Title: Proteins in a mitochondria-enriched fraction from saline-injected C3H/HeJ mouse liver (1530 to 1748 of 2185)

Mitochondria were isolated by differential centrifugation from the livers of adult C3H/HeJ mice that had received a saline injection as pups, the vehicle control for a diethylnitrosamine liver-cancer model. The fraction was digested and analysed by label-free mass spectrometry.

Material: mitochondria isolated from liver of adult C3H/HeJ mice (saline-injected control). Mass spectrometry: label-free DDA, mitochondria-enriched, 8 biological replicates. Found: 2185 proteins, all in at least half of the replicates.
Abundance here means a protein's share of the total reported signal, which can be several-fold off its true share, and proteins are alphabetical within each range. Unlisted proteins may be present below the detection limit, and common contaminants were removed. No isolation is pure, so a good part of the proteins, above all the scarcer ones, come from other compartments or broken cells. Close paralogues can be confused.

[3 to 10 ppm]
- Abca3 Phospholipid-transporting ATPase ABCA3 [known location: endosome and multivesicular body membrane]
- Abcb4 Phosphatidylcholine translocator ABCB4 [known location: cell membrane and apical cell membrane]
- Abce1 ATP-binding cassette sub-family E member 1 [known location: cytoplasm and mitochondrion]
- Abcg2 Broad substrate specificity ATP-binding cassette transporter ABCG2 [known location: cell membrane and apical cell membrane]
- Abhd16a Phosphatidylserine lipase ABHD16A [known location: membrane]
- Acsl4 Long-chain-fatty-acid--CoA ligase 4 [known location: mitochondrion and peroxisome]
- Adck5 Uncharacterized aarF domain-containing protein kinase 5 [known location: membrane]
- Adpgk ADP-dependent glucokinase [known location: secreted]
- Afp Alpha-fetoprotein [known location: secreted]
- Agfg1 Arf-GAP domain and FG repeat-containing protein 1 [known location: nucleus and cytoplasmic vesicle]
- Akap1 A-kinase anchor protein 1, mitochondrial [known location: mitochondrion and endoplasmic reticulum]
- Amfr E3 ubiquitin-protein ligase AMFR [known location: endoplasmic reticulum]
- Angptl3 Angiopoietin-related protein 3 [known location: secreted and cell projection]
- Anxa7 Annexin A7
- Apoc1 Apolipoprotein C-I [known location: secreted]
- Armc10 Armadillo repeat-containing protein 10 [known location: endoplasmic reticulum and mitochondrion]
- Atp2b1 Plasma membrane calcium-transporting ATPase 1 [known location: cell membrane and basolateral cell membrane]
- Atp6v0a1 V-type proton ATPase 116 kDa subunit a 1 [known location: cytoplasmic vesicle and clathrin-coated vesicle membrane]
- Baiap2 BAR/IMD domain-containing adapter protein 2 [known location: cytoplasm and membrane]
- Bgn Biglycan [known location: secreted and extracellular space]
- Bhmt2 S-methylmethionine--homocysteine S-methyltransferase BHMT2
- C1rl Complement C1r subcomponent-like protein [known location: secreted]
- C1sa Complement C1s-A subcomponent
- C8b Complement component C8 beta chain [known location: secreted and target cell membrane]
- Ca14 Carbonic anhydrase 14 [known location: membrane]
- Cavin1 Caveolae-associated protein 1 [known location: membrane and caveola]
- Cct8 T-complex protein 1 subunit theta [known location: cytoplasm and cytoskeleton]
- Cd302 CD302 antigen [known location: membrane and cell projection]
- Cd38 ADP-ribosyl cyclase/cyclic ADP-ribose hydrolase 1 [known location: membrane]
- Ceacam1 Cell adhesion molecule CEACAM1 [known location: cell membrane and lateral cell membrane]
- Cgn Cingulin [known location: cell junction and tight junction]
- Chchd5 Coiled-coil-helix-coiled-coil-helix domain-containing protein 5 [known location: mitochondrion]
- Chid1 Chitinase domain-containing protein 1 [known location: secreted and lysosome]
- Ckap4 Cytoskeleton-associated protein 4 [known location: endoplasmic reticulum and cell membrane]
- Clcc1 Chloride channel CLIC-like protein 1 [known location: endoplasmic reticulum]
- Col14a1 Collagen alpha-1(XIV) chain [known location: secreted and extracellular space]
- Comtd1 Catechol O-methyltransferase domain-containing protein 1 [known location: membrane]
- Copb1 Coatomer subunit beta [known location: cytoplasm and Golgi]
- Cope Coatomer subunit epsilon [known location: cytoplasm and Golgi]
- Copz1 Coatomer subunit zeta-1 [known location: cytoplasm and Golgi]
- Coq4 Ubiquinone biosynthesis protein COQ4 homolog, mitochondrial [known location: mitochondrion]
- Coq8b Atypical kinase COQ8B, mitochondrial [known location: mitochondrion and cytoplasm]
- Coro1c Coronin-1C [known location: cell membrane and cell projection]
- Coro7 Coronin-7 [known location: Golgi and cytoplasmic vesicle]
- Cox18 Cytochrome c oxidase assembly protein COX18, mitochondrial [known location: mitochondrion]
- Cox19 Cytochrome c oxidase assembly protein COX19 [known location: cytoplasm and cytosol]
- Cox8a Cytochrome c oxidase subunit 8A, mitochondrial [known location: mitochondrion]
- Cpne3 Copine-3 [known location: nucleus and cytoplasm]
- Csnk2b Casein kinase II subunit beta [known location: nucleus]
- Csrp3 Cysteine and glycine-rich protein 3 [known location: nucleus and cytoplasm]
- Cyp20a1 Cytochrome P450 20A1 [known location: membrane]
- Cyp2b10 Cytochrome P450 2B10 [known location: endoplasmic reticulum and microsome membrane]
- Cyp7a1 Cytochrome P450 7A1 [known location: endoplasmic reticulum and microsome membrane]
- Dad1 Dolichyl-diphosphooligosaccharide--protein glycosyltransferase subunit DAD1 [known location: endoplasmic reticulum]
- Dcaf8 DDB1- and CUL4-associated factor 8 [known location: nucleus and cytoplasm]
- Dcn Decorin [known location: secreted and extracellular space]
- Ddah1 N(G),N(G)-dimethylarginine dimethylaminohydrolase 1
- Dhdh Trans-1,2-dihydrobenzene-1,2-diol dehydrogenase
- Dhrsx Polyprenol dehydrogenase [known location: lipid droplet and secreted]
- Dmac2l ATP synthase subunit s, mitochondrial [known location: mitochondrion]
- Dmd Dystrophin [known location: cell membrane and sarcolemma]
- Dnajb12 DnaJ homolog subfamily B member 12 [known location: endoplasmic reticulum and nucleus]
- Dnajc25 DnaJ homolog subfamily C member 25 [known location: membrane]
- Dpy19l1 Protein C-mannosyl-transferase DPY19L1 [known location: endoplasmic reticulum]
- Dpyd Dihydropyrimidine dehydrogenase [NADP(+)] [known location: cytoplasm]
- Dsg2 Desmoglein-2 [known location: cell membrane and cell junction]
- Eef1d Elongation factor 1-delta [known location: nucleus]
- Ehd1 EH domain-containing protein 1 [known location: recycling endosome membrane and early endosome membrane]
- Ei24 Etoposide-induced protein 2.4 [known location: nucleus and cytoplasm]
- Eif2s2 Eukaryotic translation initiation factor 2 subunit 2 [known location: cytoplasm and cytosol]
- Eif3h Eukaryotic translation initiation factor 3 subunit H [known location: cytoplasm]
- Eif3l Eukaryotic translation initiation factor 3 subunit L [known location: cytoplasm]
- Eif6 Eukaryotic translation initiation factor 6 [known location: cytoplasm and nucleus]
- Elob Elongin-B [known location: nucleus]
- Emc3 ER membrane protein complex subunit 3 [known location: endoplasmic reticulum]
- Epm2aip1 EPM2A-interacting protein 1 [known location: endoplasmic reticulum]
- Erlec1 Endoplasmic reticulum lectin 1 [known location: endoplasmic reticulum]
- Erlin1 Erlin-1 [known location: endoplasmic reticulum]
- Ermp1 Endoplasmic reticulum metallopeptidase 1 [known location: endoplasmic reticulum]
- F11 Coagulation factor XI [known location: secreted]
- F5 Coagulation factor V [known location: secreted]
- Fabp2 Fatty acid-binding protein, intestinal [known location: cytoplasm]
- Fabp4 Fatty acid-binding protein, adipocyte [known location: cytoplasm and nucleus]
- Fam210b Protein FAM210B, mitochondrial [known location: mitochondrion]
- Fam3c Protein FAM3C [known location: secreted and cytoplasmic vesicle]
- Fdft1 Squalene synthase [known location: endoplasmic reticulum]
- Fdx2 Ferredoxin-2, mitochondrial [known location: mitochondrion]
- Fermt2 Fermitin family homolog 2 [known location: cytoplasm and cell cortex]
- Fkbp8 Peptidyl-prolyl cis-trans isomerase FKBP8 [known location: mitochondrion]
- Fndc3b Fibronectin type III domain-containing protein 3B [known location: membrane]
- G3bp2 Ras GTPase-activating protein-binding protein 2 [known location: cytoplasm and stress granule]
- Glg1 Golgi apparatus protein 1 [known location: cell membrane and Golgi]
- Glrx Glutaredoxin-1 [known location: cytoplasm]
- Gmfb Glia maturation factor beta
- Gna13 Guanine nucleotide-binding protein subunit alpha-13 [known location: membrane and melanosome]
- Golga2 Golgin subfamily A member 2 [known location: Golgi and endoplasmic reticulum]
- Gphn Gephyrin [known location: postsynaptic cell membrane and cell membrane]
- Grsf1 G-rich sequence factor 1 [known location: mitochondrion]
- Gsto1 Glutathione S-transferase omega-1 [known location: cytoplasm and cytosol]
- Habp2 Factor VII-activating protease [known location: secreted]
- Hars2 Histidine--tRNA ligase, mitochondrial [known location: mitochondrion]
- Hdhd2 Haloacid dehalogenase-like hydrolase domain-containing protein 2
- Helz2 3'-5' exoribonuclease HELZ2 [known location: cytoplasm]
- Hm13 Signal peptide peptidase [known location: endoplasmic reticulum and membrane]
- Hnrnpd Heterogeneous nuclear ribonucleoprotein D0 [known location: nucleus and cytoplasm]
- Hsd17b13 17-beta-hydroxysteroid dehydrogenase 13 [known location: lipid droplet and endoplasmic reticulum]
- Ifitm3 Interferon-induced transmembrane protein 3 [known location: cell membrane and late endosome membrane]
- Igfbp2 Insulin-like growth factor-binding protein 2 [known location: secreted]
- Ilk Scaffold protein ILK [known location: cell junction and focal adhesion]
- Isca1 Iron-sulfur cluster assembly 1 homolog, mitochondrial [known location: mitochondrion]
- Isg15 Ubiquitin-like protein ISG15 [known location: cytoplasm and secreted]
- Itpr1 Inositol 1,4,5-trisphosphate-gated calcium channel ITPR1 [known location: endoplasmic reticulum and cytoplasmic vesicle]
- Klkb1 Plasma kallikrein [known location: secreted]
- Lamtor2 Ragulator complex protein LAMTOR2 [known location: late endosome membrane and lysosome]
- Lars2 Probable leucine--tRNA ligase, mitochondrial [known location: mitochondrion]
- Lias Lipoyl synthase, mitochondrial [known location: mitochondrion]
- Lin7a Protein lin-7 homolog A [known location: cell membrane and basolateral cell membrane]
- Lipt1 Lipoyl amidotransferase LIPT1, mitochondrial [known location: mitochondrion]
- Lmf2 Lipase maturation factor 2 [known location: endoplasmic reticulum]
- Lpp Lipoma-preferred partner homolog [known location: nucleus and cytoplasm]
- Lypla2 Acyl-protein thioesterase 2 [known location: cytoplasm]
- Lyz2 Lysozyme C-2 [known location: secreted]
- M6pr Cation-dependent mannose-6-phosphate receptor [known location: lysosome]
- Magt1 Dolichyl-diphosphooligosaccharide--protein glycosyltransferase subunit MAGT1 [known location: cell membrane and endoplasmic reticulum]
- Marcks Myristoylated alanine-rich C-kinase substrate [known location: cell membrane and cytoplasm]
- Masp1 Mannan-binding lectin serine protease 1 [known location: secreted]
- Masp2 Mannan-binding lectin serine protease 2 [known location: secreted]
- Metap1d Methionine aminopeptidase 1D, mitochondrial [known location: mitochondrion]
- Mgat1 Alpha-1,3-mannosyl-glycoprotein 2-beta-N-acetylglucosaminyltransferase [known location: Golgi and cytoplasm]
- Mgat2 Alpha-1,6-mannosyl-glycoprotein 2-beta-N-acetylglucosaminyltransferase [known location: Golgi]
- Mmgt1 ER membrane protein complex subunit 5 [known location: endoplasmic reticulum and Golgi]
- Mov10 Putative helicase MOV-10 [known location: cytoplasm and p-body]
- Mpv17 Mitochondrial inner membrane protein Mpv17 [known location: mitochondrion]
- Mrpl33 Large ribosomal subunit protein bL33m [known location: mitochondrion]
- Mrpl41 Large ribosomal subunit protein mL41 [known location: mitochondrion]
- Mrps12 Small ribosomal subunit protein uS12m [known location: mitochondrion]
- Mrps18a Large ribosomal subunit protein mL66 [known location: mitochondrion]
- Mrps2 Small ribosomal subunit protein uS2m [known location: mitochondrion]
- Mrps28 Small ribosomal subunit protein bS1m [known location: mitochondrion]
- Mrps6 Small ribosomal subunit protein bS6m [known location: mitochondrion]
- Mtif3 Translation initiation factor IF-3, mitochondrial [known location: mitochondrion]
- Myorg Myogenesis-regulating glycosidase [known location: nucleus and endoplasmic reticulum]
- Naprt Nicotinate phosphoribosyltransferase [known location: cytoplasm and cytosol]
- Nectin2 Nectin-2 [known location: cell membrane]
- Nenf Neudesin [known location: secreted and extracellular space]
- Nme6 Nucleoside diphosphate kinase 6
- Nqo2 Ribosyldihydronicotinamide dehydrogenase [quinone] [known location: cytoplasm]
- Nsf Vesicle-fusing ATPase [known location: cytoplasm]
- Nucb2 Nucleobindin-2 [known location: cytoplasm and perikaryon]
- Nudt2 Bis(5'-nucleosyl)-tetraphosphatase [asymmetrical]
- Nudt6 Nucleoside diphosphate-linked moiety X motif 6 [known location: cytoplasm and nucleus]
- Odr4 Protein odr-4 homolog [known location: membrane]
- Pars2 Probable proline--tRNA ligase, mitochondrial [known location: mitochondrion]
- Pcbp2 Poly(rC)-binding protein 2 [known location: nucleus and cytoplasm]
- Pex10 Peroxisome biogenesis factor 10 [known location: peroxisome]
- Pex11g Peroxisomal membrane protein 11C [known location: peroxisome]
- Pex26 Peroxisome assembly protein 26 [known location: peroxisome]
- Pgghg Protein-glucosylgalactosylhydroxylysine glucosidase
- Pip4p1 Type 1 phosphatidylinositol 4,5-bisphosphate 4-phosphatase [known location: late endosome membrane and lysosome]
- Poglut1 Protein O-glucosyltransferase 1 [known location: endoplasmic reticulum]
- Psma1 Proteasome subunit alpha type-1 [known location: cytoplasm and nucleus]
- Psma5 Proteasome subunit alpha type-5 [known location: cytoplasm and nucleus]
- Psme1 Proteasome activator complex subunit 1
- Ptcd2 Pentatricopeptide repeat-containing protein 2, mitochondrial [known location: mitochondrion]
- Purb Transcriptional regulator protein Pur-beta [known location: nucleus]
- Rab5a Ras-related protein Rab-5A [known location: cell membrane and early endosome membrane]
- Rab8a Ras-related protein Rab-8A [known location: cell membrane and Golgi]
- Rabl3 Rab-like protein 3
- Rap1a Ras-related protein Rap-1A [known location: cell membrane and cell junction]
- Rexo2 Oligoribonuclease, mitochondrial [known location: mitochondrion and cytoplasm]
- Rhog Rho-related GTP-binding protein RhoG [known location: cell membrane]
- Rmnd1 Required for meiotic nuclear division protein 1 homolog [known location: mitochondrion]
- Sdf4 45 kDa calcium-binding protein [known location: Golgi]
- Sema4g Semaphorin-4G [known location: cell membrane]
- Septin11 Septin-11 [known location: cytoplasm and cytoskeleton]
- Septin2 Septin-2 [known location: cytoplasm and cytoskeleton]
- Septin9 Septin-9 [known location: cytoplasm and cytoskeleton]
- Serpina10 Protein Z-dependent protease inhibitor [known location: secreted]
- Serpina3n Serine protease inhibitor A3N [known location: secreted]
- Sirt3 NAD-dependent protein deacetylase sirtuin-3 [known location: mitochondrion and cytoplasm]
- Skp1 S-phase kinase-associated protein 1
- Slc22a18 Solute carrier family 22 member 18
- Slc25a16 Solute carrier family 25 member 16 [known location: mitochondrion]
- Slc39a14 Metal cation symporter ZIP14 [known location: cell membrane and apical cell membrane]
- Sqle Squalene monooxygenase [known location: microsome membrane and endoplasmic reticulum]
- Sqstm1 Sequestosome-1 [known location: cytoplasmic vesicle and autophagosome]
- Srp54 Signal recognition particle subunit SRP54 [known location: nucleus and cytoplasm]
- St6gal1 Beta-galactoside alpha-2,6-sialyltransferase 1 [known location: Golgi and secreted]
- Stard10 START domain-containing protein 10 [known location: cell projection and cilium]
- Stau1 Double-stranded RNA-binding protein Staufen homolog 1 [known location: cytoplasm and rough endoplasmic reticulum]
- Steap3 Metalloreductase STEAP3 [known location: endosome membrane]
- Stx7 Syntaxin-7 [known location: early endosome membrane]
- Stx8 Syntaxin-8 [known location: membrane]
- Sumf2 Inactive C-alpha-formylglycine-generating enzyme 2 [known location: endoplasmic reticulum]
- Tbrg4 FAST kinase domain-containing protein 4 [known location: mitochondrion]
- Tfr2 Transferrin receptor protein 2 [known location: cell membrane and cytoplasm]
- Timm29 Mitochondrial import inner membrane translocase subunit Tim29 [known location: mitochondrion]
- Timmdc1 Complex I assembly factor TIMMDC1, mitochondrial [known location: mitochondrion]
- Tjp2 Tight junction protein 2 [known location: cell junction and adherens junction]
- Tm9sf4 Transmembrane 9 superfamily member 4 [known location: membrane and Golgi]
- Tmed2 Transmembrane emp24 domain-containing protein 2 [known location: cytoplasmic vesicle membrane and cytoplasmic vesicle]
- Tmem126a Transmembrane protein 126A [known location: mitochondrion]
- Tomm20 Mitochondrial import receptor subunit TOM20 homolog [known location: mitochondrion]
- Tomm5 Mitochondrial import receptor subunit TOM5 homolog [known location: mitochondrion]
- Tpm4 Tropomyosin alpha-4 chain [known location: cytoplasm and cytoskeleton]
- Tpp2 Tripeptidyl-peptidase 2 [known location: cytoplasm and nucleus]
- Tpt1 Translationally-controlled tumor protein [known location: cytoplasm]
- Trmu Mitochondrial tRNA-specific 2-thiouridylase 1 [known location: mitochondrion]
- Tspan8 Tetraspanin-8 [known location: cell membrane]
- Ube2n Ubiquitin-conjugating enzyme E2 N [known location: nucleus and cytoplasm]
- Ufsp2 Ufm1-specific protease 2 [known location: endoplasmic reticulum and cytoplasm]
- Upb1 Beta-ureidopropionase [known location: cytoplasm]
- Vamp8 Vesicle-associated membrane protein 8 [known location: lysosome and late endosome membrane]
- Vars2 Valine--tRNA ligase, mitochondrial [known location: mitochondrion]
- Vat1 Synaptic vesicle membrane protein VAT-1 homolog [known location: cytoplasm and mitochondrion]
- Vti1b Vesicle transport through interaction with t-SNAREs homolog 1B [known location: early endosome membrane and late endosome membrane]
- Wars2 Tryptophan--tRNA ligase, mitochondrial [known location: mitochondrion]
- Xylb Xylulose kinase
- Yes1 Tyrosine-protein kinase Yes [known location: cell membrane and cytoplasm]